# Zymomonas mobilis ZMO0779, Efflux transporter, RND family, MFP subunit

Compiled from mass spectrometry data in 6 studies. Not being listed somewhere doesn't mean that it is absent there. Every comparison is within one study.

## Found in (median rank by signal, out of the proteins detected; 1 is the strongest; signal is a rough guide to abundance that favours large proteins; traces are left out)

* cultured cells [#540 of 1500 (6 studies, 410 to 670)]

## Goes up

* cellobiose-adapted growth vs glucose growth [extracellular fraction (culture supernatant) of Zymomonas mobilis ZM4 expressing Caulobacter crescentus glycosyl hydrolase GH3]: 2.2-fold (n=3)

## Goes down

* 100% hydrolysate vs minimal medium [Zymomonas mobilis ZM4 cultures grown anaerobically]: 2-fold (n=3)